Translation initiation factor 5A (eif5a), Methanococcus maripaludis

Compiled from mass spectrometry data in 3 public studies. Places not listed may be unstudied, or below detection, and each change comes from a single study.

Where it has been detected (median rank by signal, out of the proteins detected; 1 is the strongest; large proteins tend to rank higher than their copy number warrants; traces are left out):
cultured cells: rank 140 of 730 (3 studies, 56 to 150)
cultured cells (Methanococcus maripaludis with Desulfovibrio vulgaris): rank 580 of 3000 (1 study)

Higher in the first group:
syntrophic coculture of Methanococcus maripaludis and Desulfovibrio vulgaris | HR2 coculture sample 300 vs ancestral coculture | 2.6-fold (n=5)
syntrophic coculture of Methanococcus maripaludis and Desulfovibrio vulgaris | HR2 coculture sample 1000 vs ancestral coculture | 1.8-fold (n=5)